Chaetomium thermophilum CTHT_0048470 Mitogen-activated protein kinase [G0SB08]

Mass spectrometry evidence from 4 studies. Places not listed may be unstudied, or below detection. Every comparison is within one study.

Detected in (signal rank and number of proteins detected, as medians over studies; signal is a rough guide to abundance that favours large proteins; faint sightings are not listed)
* mycelium  no. 970 of 3700 (1 study)
* cultured cells  no. 1300 of 5000 (1 study)

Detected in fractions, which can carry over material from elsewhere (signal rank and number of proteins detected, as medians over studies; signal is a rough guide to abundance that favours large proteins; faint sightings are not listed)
* cultured cells, high-molecular-weight SEC fractions  no. 770 of 3000 (1 study)

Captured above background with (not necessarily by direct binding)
* SND3-TwinStrep/CCDC47-FLAG pull-down vs wild-type control pull-down [anti-FLAG pull-downs from Chaetomium thermophilum membranes]: quantified only in SND3/CCDC47 IP (n=4)